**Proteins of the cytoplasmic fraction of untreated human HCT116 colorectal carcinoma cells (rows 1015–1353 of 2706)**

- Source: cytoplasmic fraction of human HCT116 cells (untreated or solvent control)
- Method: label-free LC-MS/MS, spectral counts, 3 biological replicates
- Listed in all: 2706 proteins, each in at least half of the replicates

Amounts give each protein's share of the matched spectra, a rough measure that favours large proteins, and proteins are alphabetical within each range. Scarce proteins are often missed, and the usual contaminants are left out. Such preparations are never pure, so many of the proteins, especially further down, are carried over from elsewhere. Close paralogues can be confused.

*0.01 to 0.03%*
- ABHD14B Putative protein-lysine deacylase ABHD14B: annotated in: cytoplasm and nucleus
- ABI1 Abl interactor 1: annotated in: cytoplasm and nucleus
- ACAA1 3-ketoacyl-CoA thiolase, peroxisomal: annotated in: peroxisome
- ACAD9 Complex I assembly factor ACAD9, mitochondrial: annotated in: mitochondrion
- ACTBL2 Beta-actin-like protein 2: annotated in: cytoplasm and cytoskeleton
- ACYP1 Acylphosphatase-1
- ADIRF Adipogenesis regulatory factor: annotated in: nucleus
- AGFG1 Arf-GAP domain and FG repeat-containing protein 1: annotated in: nucleus and cytoplasmic vesicle
- AGL Glycogen debranching enzyme: annotated in: cytoplasm
- AHCYL1 S-adenosylhomocysteine hydrolase-like protein 1: annotated in: endoplasmic reticulum and cytoplasm
- AK4 Adenylate kinase 4, mitochondrial: annotated in: mitochondrion
- AKR1B1 Aldo-keto reductase family 1 member B1: annotated in: cytoplasm
- ALDH3A2 Aldehyde dehydrogenase family 3 member A2: annotated in: microsome membrane and endoplasmic reticulum
- ANKHD1 Ankyrin repeat and KH domain-containing protein 1: annotated in: cytoplasm
- AP1M2 AP-1 complex subunit mu-2: annotated in: Golgi and cytoplasmic vesicle
- AP2M1 AP-2 complex subunit mu: annotated in: cell membrane and membrane
- AP3M1 AP-3 complex subunit mu-1: annotated in: Golgi and cytoplasmic vesicle membrane
- ARF4 ADP-ribosylation factor 4: annotated in: Golgi and membrane
- ARF6 ADP-ribosylation factor 6: annotated in: cytoplasm and cytosol
- ARFIP1 Arfaptin-1: annotated in: Golgi
- ARHGAP1 Rho GTPase-activating protein 1: annotated in: cytoplasm
- ARHGAP12 Rho GTPase-activating protein 12
- ARHGAP29 Rho GTPase-activating protein 29
- ARHGEF1 Rho guanine nucleotide exchange factor 1: annotated in: cytoplasm and membrane
- ARHGEF16 Rho guanine nucleotide exchange factor 16: annotated in: cytoplasm
- ARL3 ADP-ribosylation factor-like protein 3: annotated in: Golgi and cytoplasm
- ARPC4 Actin-related protein 2/3 complex subunit 4: annotated in: cytoplasm and cytoskeleton
- ARPP19 cAMP-regulated phosphoprotein 19: annotated in: cytoplasm
- ASS1 Argininosuccinate synthase: annotated in: cytoplasm and cytosol
- ATP5ME ATP synthase F(0) complex subunit e, mitochondrial: annotated in: mitochondrion
- ATP5PF ATP synthase peripheral stalk subunit F6, mitochondrial: annotated in: mitochondrion
- BAIAP2 BAR/IMD domain-containing adapter protein 2: annotated in: cytoplasm and membrane
- BLVRA Biliverdin reductase A: annotated in: cytoplasm and cytosol
- BOLA2 BolA-like protein 2: annotated in: cytoplasm and nucleus
- BOP1 Ribosome biogenesis protein BOP1: annotated in: nucleus and nucleolus
- BUB3 Mitotic checkpoint protein BUB3: annotated in: nucleus and chromosome
- BZW2 eIF5-mimic protein 1: annotated in: cytoplasm
- C11orf54 Ester hydrolase C11orf54: annotated in: nucleus and cytoplasm
- CA2 Carbonic anhydrase 2: annotated in: cytoplasm and cell membrane
- CAB39 Calcium-binding protein 39: annotated in: cytoplasm
- CARHSP1 Calcium-regulated heat-stable protein 1: annotated in: cytoplasm and p-body
- CASP8 Caspase-8: annotated in: cytoplasm and nucleus
- CCDC124 Coiled-coil domain-containing protein 124: annotated in: cytoplasm and cytoskeleton
- CD44 CD44 antigen: annotated in: cell membrane and cell projection
- CD59 CD59 glycoprotein: annotated in: cell membrane and secreted
- CDC37 Hsp90 co-chaperone Cdc37: annotated in: cytoplasm
- CDC42 Cell division control protein 42 homolog: annotated in: cell membrane and cytoplasm
- CDH3 Cadherin-3: annotated in: cell membrane
- CDK2 Cyclin-dependent kinase 2: annotated in: cytoplasm and cytoskeleton
- CHCHD4 Mitochondrial intermembrane space import and assembly protein 40: annotated in: mitochondrion
- CIAO1 Probable cytosolic iron-sulfur protein assembly protein CIAO1: annotated in: cytoplasm
- CMBL Carboxymethylenebutenolidase homolog: annotated in: cytoplasm and cytosol
- CNN2 Calponin-2
- CNN3 Calponin-3
- COPS3 COP9 signalosome complex subunit 3: annotated in: cytoplasm and nucleus
- COPS5 COP9 signalosome complex subunit 5: annotated in: cytoplasm and cytosol
- COPS8 COP9 signalosome complex subunit 8: annotated in: cytoplasm and nucleus
- COX5A Cytochrome c oxidase subunit 5A, mitochondrial: annotated in: mitochondrion
- COX6B1 Cytochrome c oxidase subunit 6B1: annotated in: mitochondrion
- CPNE1 Copine-1: annotated in: nucleus and cytoplasm
- CRABP2 Cellular retinoic acid-binding protein 2: annotated in: cytoplasm and endoplasmic reticulum
- CRK Adapter molecule crk: annotated in: cytoplasm and cell membrane
- CSNK2A2 Casein kinase II subunit alpha': annotated in: nucleus and cytoplasm
- CTBP1 C-terminal-binding protein 1: annotated in: cytoplasm and nucleus
- CTBP2 C-terminal-binding protein 2: annotated in: nucleus and synapse
- CUL3 Cullin-3: annotated in: nucleus and Golgi
- CUTA Protein CutA
- CWF19L1 CWF19-like protein 1
- CYCS Cytochrome c: annotated in: mitochondrion
- CYP51A1 Lanosterol 14-alpha demethylase: annotated in: endoplasmic reticulum and microsome membrane
- DAP3 Small ribosomal subunit protein mS29: annotated in: mitochondrion
- DCPS m7GpppX diphosphatase: annotated in: cytoplasm and nucleus
- DCTN4 Dynactin subunit 4: annotated in: cytoplasm and cytoskeleton
- DFFA DNA fragmentation factor subunit alpha: annotated in: cytoplasm
- DHCR24 Delta(24)-sterol reductase: annotated in: endoplasmic reticulum and Golgi
- DHPS Deoxyhypusine synthase
- DNAJA2 DnaJ homolog subfamily A member 2: annotated in: membrane
- DNAJB11 DnaJ homolog subfamily B member 11: annotated in: endoplasmic reticulum
- DNAJC2 DnaJ homolog subfamily C member 2: annotated in: nucleus and cytoplasm
- DNPH1 5-hydroxymethyl-dUMP N-hydrolase: annotated in: cytoplasm and nucleus
- DOHH Deoxyhypusine hydroxylase
- DPM1 Dolichol-phosphate mannosyltransferase subunit 1: annotated in: endoplasmic reticulum
- DRG1 Developmentally-regulated GTP-binding protein 1: annotated in: nucleus and cytoplasm
- DYNLL1 Dynein light chain 1, cytoplasmic: annotated in: cytoplasm and cytoskeleton
- ECHDC1 Ethylmalonyl-CoA decarboxylase: annotated in: cytoplasm and cytosol
- ECI1 Enoyl-CoA delta isomerase 1, mitochondrial: annotated in: mitochondrion
- EIF3J Eukaryotic translation initiation factor 3 subunit J: annotated in: cytoplasm
- EIF4A2 Eukaryotic initiation factor 4A-II
- EMD Emerin: annotated in: nucleus
- EPHX1 Epoxide hydrolase 1: annotated in: microsome membrane and endoplasmic reticulum
- EPS15 Epidermal growth factor receptor substrate 15: annotated in: cytoplasm and cell membrane
- EPS8L2 Epidermal growth factor receptor kinase substrate 8-like protein 2: annotated in: cytoplasm and cell projection
- ERLIN1 Erlin-1: annotated in: endoplasmic reticulum
- ERRFI1 ERBB receptor feedback inhibitor 1: annotated in: cytoplasm and cell membrane
- ETHE1 Persulfide dioxygenase ETHE1, mitochondrial: annotated in: cytoplasm and nucleus
- EWSR1 RNA-binding protein EWS: annotated in: nucleus and cytoplasm
- FAM3C Protein FAM3C: annotated in: secreted and cytoplasmic vesicle
- FDFT1 Squalene synthase: annotated in: endoplasmic reticulum
- FDPS Farnesyl pyrophosphate synthase: annotated in: cytoplasm
- FKBP10 Peptidyl-prolyl cis-trans isomerase FKBP10: annotated in: endoplasmic reticulum
- FKBP5 Peptidyl-prolyl cis-trans isomerase FKBP5: annotated in: cytoplasm and nucleus
- FKBP8 Peptidyl-prolyl cis-trans isomerase FKBP8: annotated in: mitochondrion
- GAMT Guanidinoacetate N-methyltransferase
- GAPVD1 GTPase-activating protein and VPS9 domain-containing protein 1: annotated in: membrane and endosome
- GGCT Gamma-glutamylcyclotransferase
- GGH Gamma-glutamyl hydrolase: annotated in: secreted and extracellular space
- GIPC1 PDZ domain-containing protein GIPC1: annotated in: cytoplasm and membrane
- GLRX Glutaredoxin-1: annotated in: cytoplasm
- GLS Glutaminase kidney isoform, mitochondrial: annotated in: mitochondrion and cytoplasm
- GMPPB Mannose-1-phosphate guanylyltransferase catalytic subunit beta: annotated in: cytoplasm
- GNPDA1 Glucosamine-6-phosphate deaminase 1: annotated in: cytoplasm
- GORASP2 Golgi reassembly-stacking protein 2: annotated in: Golgi and endoplasmic reticulum
- GPHN Gephyrin: annotated in: postsynaptic cell membrane and cell membrane
- GRPEL1 GrpE protein homolog 1, mitochondrial: annotated in: mitochondrion
- GSDMD Gasdermin-D: annotated in: cytoplasm and cytosol
- GTF2F1 General transcription factor IIF subunit 1: annotated in: nucleus
- GTF2F2 General transcription factor IIF subunit 2: annotated in: nucleus
- GYS1 Glycogen [starch] synthase, muscle
- HACD3 Very-long-chain (3R)-3-hydroxyacyl-CoA dehydratase 3: annotated in: endoplasmic reticulum
- HBS1L HBS1-like protein: annotated in: cytoplasm
- HIBCH 3-hydroxyisobutyryl-CoA hydrolase, mitochondrial: annotated in: mitochondrion
- HLA-A HLA class I histocompatibility antigen, A alpha chain: annotated in: cell membrane and endoplasmic reticulum
- HLA-B HLA class I histocompatibility antigen, B alpha chain: annotated in: cell membrane and endoplasmic reticulum
- HM13 Signal peptide peptidase: annotated in: endoplasmic reticulum and membrane
- HMGCS1 Hydroxymethylglutaryl-CoA synthase, cytoplasmic: annotated in: cytoplasm
- HNRNPAB Heterogeneous nuclear ribonucleoprotein A/B: annotated in: nucleus and cytoplasm
- ILK Scaffold protein ILK: annotated in: cell junction and focal adhesion
- ILKAP Integrin-linked kinase-associated serine/threonine phosphatase 2C: annotated in: cytoplasm
- IMPDH1 Inosine-5'-monophosphate dehydrogenase 1: annotated in: cytoplasm and nucleus
- IPO11 Importin-11: annotated in: cytoplasm and nucleus
- ISG15 Ubiquitin-like protein ISG15: annotated in: cytoplasm and secreted
- ISOC1 Isochorismatase domain-containing protein 1
- KPNA3 Importin subunit alpha-4: annotated in: cytoplasm and nucleus
- LANCL2 LanC-like protein 2: annotated in: nucleus and cytoplasm
- LARP1 La-related protein 1: annotated in: cytoplasm and cytoplasmic granule
- LMAN2 Vesicular integral-membrane protein VIP36: annotated in: endoplasmic reticulum and Golgi
- LPP Lipoma-preferred partner: annotated in: nucleus and cytoplasm
- LSM14B Protein LSM14 homolog B: annotated in: cytoplasm and cytoplasmic ribonucleoprotein granule
- LSM4 U6 snRNA-associated Sm-like protein LSm4: annotated in: nucleus
- LYPLA2 Acyl-protein thioesterase 2: annotated in: cytoplasm
- MAGOH Protein mago nashi homolog: annotated in: nucleus and cytoplasm
- MANF Mesencephalic astrocyte-derived neurotrophic factor: annotated in: secreted and endoplasmic reticulum
- MAVS Mitochondrial antiviral-signaling protein: annotated in: mitochondrion and peroxisome
- MCTS1 Malignant T-cell-amplified sequence 1: annotated in: cytoplasm
- MEMO1 Protein MEMO1
- MESD LRP chaperone MESD: annotated in: endoplasmic reticulum
- METAP1 Methionine aminopeptidase 1: annotated in: cytoplasm
- MMS19 MMS19 nucleotide excision repair protein homolog: annotated in: nucleus and cytoplasm
- MOGS Mannosyl-oligosaccharide glucosidase: annotated in: endoplasmic reticulum
- MRPL1 Large ribosomal subunit protein uL1m: annotated in: mitochondrion
- MRPL11 Large ribosomal subunit protein uL11m: annotated in: mitochondrion
- MRPL12 Large ribosomal subunit protein bL12m: annotated in: mitochondrion
- MRPL13 Large ribosomal subunit protein uL13m: annotated in: mitochondrion
- MRPL19 Large ribosomal subunit protein bL19m: annotated in: mitochondrion
- MRPL27 Large ribosomal subunit protein bL27m: annotated in: mitochondrion
- MRPL3 Large ribosomal subunit protein uL3m: annotated in: mitochondrion
- MRPL37 Large ribosomal subunit protein mL37: annotated in: mitochondrion
- MRPL39 Large ribosomal subunit protein mL39: annotated in: mitochondrion
- MRPL50 Large ribosomal subunit protein mL50: annotated in: mitochondrion
- MRPS23 Small ribosomal subunit protein mS23: annotated in: mitochondrion
- MRPS28 Small ribosomal subunit protein bS1m: annotated in: mitochondrion
- MRPS31 Small ribosomal subunit protein mS31: annotated in: mitochondrion
- MRTO4 mRNA turnover protein 4 homolog: annotated in: nucleus and nucleolus
- MTHFD2 Bifunctional methylenetetrahydrofolate dehydrogenase/cyclohydrolase, mitochondrial: annotated in: mitochondrion
- MYG1 MYG1 exonuclease: annotated in: nucleus and nucleoplasm
- MYO1E Unconventional myosin-Ie: annotated in: cytoplasm and cytoskeleton
- NAA25 N-alpha-acetyltransferase 25, NatB auxiliary subunit: annotated in: cytoplasm
- NCAPD2 Condensin complex subunit 1: annotated in: nucleus and cytoplasm
- NCKAP1 Nck-associated protein 1: annotated in: cell membrane and cell projection
- NDUFA10 NADH dehydrogenase [ubiquinone] 1 alpha subcomplex subunit 10, mitochondrial: annotated in: mitochondrion
- NDUFB9 NADH dehydrogenase [ubiquinone] 1 beta subcomplex subunit 9: annotated in: mitochondrion
- NFKB1 Nuclear factor NF-kappa-B p105 subunit: annotated in: cytoplasm and nucleus
- NFU1 NFU1 iron-sulfur cluster scaffold homolog, mitochondrial: annotated in: mitochondrion and cytoplasm
- NIPSNAP1 Protein NipSnap homolog 1: annotated in: mitochondrion
- NIT1 Deaminated glutathione amidase: annotated in: mitochondrion and cytoplasm
- NOL3 Nucleolar protein 3: annotated in: nucleus and nucleolus
- NOSIP Nitric oxide synthase-interacting protein: annotated in: cytoplasm and nucleus
- NPM3 Nucleoplasmin-3: annotated in: nucleus and nucleolus
- NPTN Neuroplastin: annotated in: cell membrane and postsynaptic density
- NRBP1 Nuclear receptor-binding protein: annotated in: cytoplasm and cell cortex
- NSDHL Sterol-4-alpha-carboxylate 3-dehydrogenase, decarboxylating: annotated in: endoplasmic reticulum and lipid droplet
- NT5C 5'(3')-deoxyribonucleotidase, cytosolic type: annotated in: cytoplasm
- NT5C2 Cytosolic purine 5'-nucleotidase: annotated in: cytoplasm and cytosol
- NTMT1 N-terminal Xaa-Pro-Lys N-methyltransferase 1: annotated in: nucleus
- NUBP2 Cytosolic Fe-S cluster assembly factor NUBP2: annotated in: nucleus and cytoplasm
- NUFIP2 FMR1-interacting protein NUFIP2: annotated in: nucleus and cytoplasm
- NUP54 Nucleoporin p54: annotated in: nucleus and nuclear pore complex
- OCIAD1 OCIA domain-containing protein 1: annotated in: endosome
- OPA1 Dynamin-like GTPase OPA1, mitochondrial: annotated in: mitochondrion
- OSBP Oxysterol-binding protein 1: annotated in: cytoplasm and cytosol
- OXCT1 Succinyl-CoA:3-ketoacid coenzyme A transferase 1, mitochondrial: annotated in: mitochondrion
- PAPOLA Poly(A) polymerase alpha: annotated in: cytoplasm and nucleus
- PARP1 Poly [ADP-ribose] polymerase 1: annotated in: chromosome and nucleus
- PDAP1 28 kDa heat- and acid-stable phosphoprotein
- PDCD6 Programmed cell death protein 6: annotated in: endoplasmic reticulum and cytoplasmic vesicle
- PDHX Pyruvate dehydrogenase protein X component, mitochondrial: annotated in: mitochondrion
- PDXP Chronophin: annotated in: cytoplasm and cytosol
- PEA15 Astrocytic phosphoprotein PEA-15: annotated in: cytoplasm
- PEPD Xaa-Pro dipeptidase
- PES1 Pescadillo homolog: annotated in: nucleus and nucleolus
- PFDN1 Prefoldin subunit 1
- PGLS 6-phosphogluconolactonase: annotated in: cytoplasm
- PGP Glycerol-3-phosphate phosphatase
- PITPNA Phosphatidylinositol transfer protein alpha isoform: annotated in: cytoplasm and nucleus
- PITRM1 Presequence protease, mitochondrial: annotated in: mitochondrion
- PLPBP Pyridoxal phosphate homeostasis protein
- PMM2 Phosphomannomutase 2: annotated in: cytoplasm
- PNPT1 Polyribonucleotide nucleotidyltransferase 1, mitochondrial: annotated in: cytoplasm and mitochondrion
- POLD1 DNA polymerase delta catalytic subunit: annotated in: nucleus
- POLDIP2 Polymerase delta-interacting protein 2: annotated in: mitochondrion and nucleus
- POLR1C DNA-directed RNA polymerases I and III subunit RPAC1: annotated in: nucleus and nucleolus
- PPIF Peptidyl-prolyl cis-trans isomerase F, mitochondrial: annotated in: mitochondrion
- PPP1CB Serine/threonine-protein phosphatase PP1-beta catalytic subunit: annotated in: cytoplasm and nucleus
- PPP2R5D Serine/threonine-protein phosphatase 2A 56 kDa regulatory subunit delta isoform: annotated in: cytoplasm and nucleus
- PPP3R1 Calcineurin subunit B type 1: annotated in: cytoplasm and cytosol
- PPP6C Serine/threonine-protein phosphatase 6 catalytic subunit: annotated in: mitochondrion and cytoplasm
- PPP6R3 Serine/threonine-protein phosphatase 6 regulatory subunit 3: annotated in: cytoplasm and nucleus
- PRKAR2A cAMP-dependent protein kinase type II-alpha regulatory subunit: annotated in: cytoplasm and cell membrane
- PRPF19 Pre-mRNA-processing factor 19: annotated in: nucleus and nucleoplasm
- PTCD3 Small ribosomal subunit protein mS39: annotated in: mitochondrion
- PTGR1 Prostaglandin reductase 1: annotated in: cytoplasm
- PTK7 Inactive tyrosine-protein kinase 7: annotated in: membrane and cell junction
- PTPN23 Tyrosine-protein phosphatase non-receptor type 23: annotated in: nucleus and cytoplasm
- PTRH2 Peptidyl-tRNA hydrolase 2, mitochondrial: annotated in: mitochondrion
- RAB10 Ras-related protein Rab-10: annotated in: cytoplasmic vesicle membrane and Golgi
- RAB18 Ras-related protein Rab-18: annotated in: endoplasmic reticulum and Golgi
- RAB1A Ras-related protein Rab-1A: annotated in: Golgi and endoplasmic reticulum
- RAB6A Ras-related protein Rab-6A: annotated in: Golgi and cytoplasmic vesicle
- RABGGTA Geranylgeranyl transferase type-2 subunit alpha
- RAP1B Ras-related protein Rap-1b: annotated in: cell membrane and cytoplasm
- RBM12 RNA-binding protein 12: annotated in: nucleus
- RBM4 RNA-binding protein 4: annotated in: nucleus and nucleolus
- RBM8A RNA-binding protein 8A: annotated in: nucleus and cytoplasm
- RBP7 Retinoid-binding protein 7: annotated in: cytoplasm
- RDX Radixin: annotated in: cell membrane and cytoplasm
- REXO2 Oligoribonuclease, mitochondrial: annotated in: mitochondrion and cytoplasm
- RFC2 Replication factor C subunit 2: annotated in: nucleus
- RFC4 Replication factor C subunit 4: annotated in: nucleus
- RHOG Rho-related GTP-binding protein RhoG: annotated in: cell membrane
- RMDN1 Regulator of microtubule dynamics protein 1: annotated in: cytoplasm and cytoskeleton
- RPA2 Replication protein A 32 kDa subunit: annotated in: nucleus and pml body
- RPL13 Large ribosomal subunit protein eL13: annotated in: cytoplasm
- RPL18 Large ribosomal subunit protein eL18: annotated in: cytoplasm and cytosol
- RPL18A Large ribosomal subunit protein eL20: annotated in: cytoplasm
- RPL21 Large ribosomal subunit protein eL21: annotated in: cytoplasm and cytosol
- RPL22L1 Ribosomal protein eL22-like
- RPL24 Large ribosomal subunit protein eL24: annotated in: cytoplasm
- RPL27A Large ribosomal subunit protein uL15: annotated in: cytoplasm
- RPL37A Large ribosomal subunit protein eL43: annotated in: cytoplasm
- RPL38 Large ribosomal subunit protein eL38: annotated in: cytoplasm
- RPRD1A Regulation of nuclear pre-mRNA domain-containing protein 1A: annotated in: nucleus
- RPS15 Small ribosomal subunit protein uS19: annotated in: cytoplasm
- RPS24 Small ribosomal subunit protein eS24: annotated in: cytoplasm and nucleus
- RPS27L Ribosomal protein eS27-like
- RPS6 Small ribosomal subunit protein eS6: annotated in: cytoplasm and nucleus
- RPS6KA3 Ribosomal protein S6 kinase alpha-3: annotated in: nucleus and cytoplasm
- RTCA RNA 3'-terminal phosphate cyclase: annotated in: nucleus and nucleoplasm
- S100A10 Protein S100-A10
- S100A11 Protein S100-A11: annotated in: cytoplasm and nucleus
- S100A13 Protein S100-A13: annotated in: cytoplasm and secreted
- S100A16 Protein S100-A16: annotated in: nucleus and nucleolus
- SAR1A Small COPII coat GTPase SAR1A: annotated in: endoplasmic reticulum and Golgi
- SEC11A Signal peptidase complex catalytic subunit SEC11A: annotated in: endoplasmic reticulum
- SEC23A Protein transport protein Sec23A: annotated in: cytoplasmic vesicle and copii-coated vesicle membrane
- SEC24A Protein transport protein Sec24A: annotated in: cytoplasmic vesicle and copii-coated vesicle membrane
- SEPHS1 Selenide, water dikinase 1: annotated in: cell membrane and nucleus
- SF3B2 Splicing factor 3B subunit 2: annotated in: nucleus
- SH3BGRL3 SH3 domain-binding glutamic acid-rich-like protein 3: annotated in: cytoplasm and cytosol
- SH3BP1 SH3 domain-binding protein 1: annotated in: cell projection and cell junction
- SH3GL1 Endophilin-A2: annotated in: cytoplasm and early endosome membrane
- SLC25A12 Electrogenic aspartate/glutamate antiporter SLC25A12, mitochondrial: annotated in: mitochondrion
- SLC25A6 ADP/ATP translocase 3: annotated in: mitochondrion and membrane
- SMC4 Structural maintenance of chromosomes protein 4: annotated in: nucleus and cytoplasm
- SNRPD3 Small nuclear ribonucleoprotein Sm D3: annotated in: cytoplasm and cytosol
- SNX2 Sorting nexin-2: annotated in: early endosome membrane and cell projection
- SNX27 Sorting nexin-27: annotated in: early endosome membrane and cytoplasm
- SNX3 Sorting nexin-3: annotated in: early endosome and cytoplasmic vesicle
- SOD2 Superoxide dismutase [Mn], mitochondrial: annotated in: mitochondrion
- SPATS2L SPATS2-like protein: annotated in: cytoplasm and nucleus
- SPTAN1 Spectrin alpha chain, non-erythrocytic 1: annotated in: cytoplasm and cytoskeleton
- SQOR Sulfide:quinone oxidoreductase, mitochondrial: annotated in: mitochondrion
- SRP14 Signal recognition particle 14 kDa protein: annotated in: cytoplasm
- SRP54 Signal recognition particle subunit SRP54: annotated in: nucleus and cytoplasm
- SRPRA Signal recognition particle receptor subunit alpha: annotated in: endoplasmic reticulum
- SSR1 Translocon-associated protein subunit alpha: annotated in: endoplasmic reticulum
- SSR4 Translocon-associated protein subunit delta: annotated in: endoplasmic reticulum
- STT3A Dolichyl-diphosphooligosaccharide--protein glycosyltransferase subunit STT3A: annotated in: endoplasmic reticulum
- STT3B Dolichyl-diphosphooligosaccharide--protein glycosyltransferase subunit STT3B: annotated in: endoplasmic reticulum
- SUCLG1 Succinate--CoA ligase [ADP/GDP-forming] subunit alpha, mitochondrial: annotated in: mitochondrion
- SUCLG2 Succinate--CoA ligase [GDP-forming] subunit beta, mitochondrial: annotated in: mitochondrion
- SUMF2 Inactive C-alpha-formylglycine-generating enzyme 2: annotated in: endoplasmic reticulum
- SURF4 Surfeit locus protein 4: annotated in: endoplasmic reticulum and Golgi
- SYAP1 Synapse-associated protein 1: annotated in: cytoplasm and perinuclear region
- TBC1D15 TBC1 domain family member 15: annotated in: cytoplasm
- TBRG4 FAST kinase domain-containing protein 4: annotated in: mitochondrion
- TCEA1 Transcription elongation factor A protein 1: annotated in: nucleus
- TCF25 Ribosome quality control complex subunit TCF25: annotated in: nucleus and cytoplasm
- THUMPD1 THUMP domain-containing protein 1
- TIGAR Fructose-2,6-bisphosphatase TIGAR: annotated in: cytoplasm and nucleus
- TIMM50 Mitochondrial import inner membrane translocase subunit TIM50: annotated in: mitochondrion and nucleus
- TMED2 Transmembrane emp24 domain-containing protein 2: annotated in: cytoplasmic vesicle membrane and cytoplasmic vesicle
- TMED7 Transmembrane emp24 domain-containing protein 7: annotated in: endoplasmic reticulum and Golgi
- TMPO Lamina-associated polypeptide 2, isoform alpha: annotated in: nucleus and chromosome
- TMSB10 Thymosin beta-10: annotated in: cytoplasm and cytoskeleton
- TMX1 Thioredoxin-related transmembrane protein 1: annotated in: endoplasmic reticulum and mitochondrion
- TOMM40 Mitochondrial import receptor subunit TOM40 homolog: annotated in: mitochondrion
- TOR1AIP2 Torsin-1A-interacting protein 2: annotated in: endoplasmic reticulum and nucleus
- TPM1 Tropomyosin alpha-1 chain: annotated in: cytoplasm and cytoskeleton
- TPM3 Tropomyosin alpha-3 chain: annotated in: cytoplasm and cytoskeleton
- TRIP10 Cdc42-interacting protein 4: annotated in: cytoplasm and cytoskeleton
- TRIP6 Thyroid receptor-interacting protein 6: annotated in: cytoplasm and cytoskeleton
- TRMT1 tRNA (guanine(26)-N(2))-dimethyltransferase: annotated in: mitochondrion and nucleus
- TRMT112 Multifunctional methyltransferase subunit TRM112-like protein: annotated in: nucleus and nucleoplasm
- TSG101 Tumor susceptibility gene 101 protein: annotated in: cytoplasm and early endosome membrane
- TTC1 Tetratricopeptide repeat protein 1
- TYMP Thymidine phosphorylase
- UBAP2 Ubiquitin-associated protein 2: annotated in: nucleus and chromosome
- UBE2D3 Ubiquitin-conjugating enzyme E2 D3: annotated in: cell membrane and endosome membrane
- UBE2T Ubiquitin-conjugating enzyme E2 T: annotated in: nucleus
- UBLCP1 Ubiquitin-like domain-containing CTD phosphatase 1: annotated in: nucleus
- UBXN1 UBX domain-containing protein 1: annotated in: cytoplasm
- UQCRB Cytochrome b-c1 complex subunit 7: annotated in: mitochondrion
- UROD Uroporphyrinogen decarboxylase: annotated in: cytoplasm and cytosol
- USP15 Ubiquitin carboxyl-terminal hydrolase 15: annotated in: cytoplasm and nucleus
- USP9X Ubiquitin carboxyl-terminal hydrolase 9X: annotated in: cytoplasm and cytosol
- VAPA Vesicle-associated membrane protein-associated protein A: annotated in: endoplasmic reticulum and cell membrane
- VASP Vasodilator-stimulated phosphoprotein: annotated in: cytoplasm and cytoskeleton
- VPS29 Vacuolar protein sorting-associated protein 29: annotated in: cytoplasm and membrane
- VPS4B Vacuolar protein sorting-associated protein 4B: annotated in: late endosome membrane
- VSNL1 Visinin-like protein 1
- VTA1 Vacuolar protein sorting-associated protein VTA1 homolog: annotated in: cytoplasm and endosome membrane
- WASF2 Actin-binding protein WASF2: annotated in: cytoplasm and cytoskeleton
- WDR44 WD repeat-containing protein 44: annotated in: cytoplasm and cytosol
- WDR77 Methylosome protein WDR77: annotated in: nucleus and cytoplasm
- XPNPEP1 Xaa-Pro aminopeptidase 1: annotated in: cytoplasm and cytosol
- YBX3 Y-box-binding protein 3: annotated in: cytoplasm and nucleus
- YTHDF2 YTH domain-containing family protein 2: annotated in: cytoplasm and cytosol
- ZNF622 Cytoplasmic 60S subunit biogenesis factor ZNF622: annotated in: cytoplasm and nucleus
- ZNRD2 Protein ZNRD2: annotated in: cytoplasm